**spoVG Putative septation protein SpoVG in Myxococcus xanthus**

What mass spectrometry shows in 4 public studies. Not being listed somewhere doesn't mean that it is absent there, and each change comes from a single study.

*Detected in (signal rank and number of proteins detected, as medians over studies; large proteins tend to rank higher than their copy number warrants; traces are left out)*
cultured cells — no. 1400 of 2700 (3 studies, 920 to 2800)

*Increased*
ddiA deletion vs wild type — exponentially growing suspension cultures of Myxococcus xanthus DK1622 in CTT medium — 2.2× (n=4)
ddiA deletion vs wild type, both treated with mitomycin C for 5 h — exponentially growing suspension cultures of Myxococcus xanthus DK1622 in CTT medium — 2× (n=4)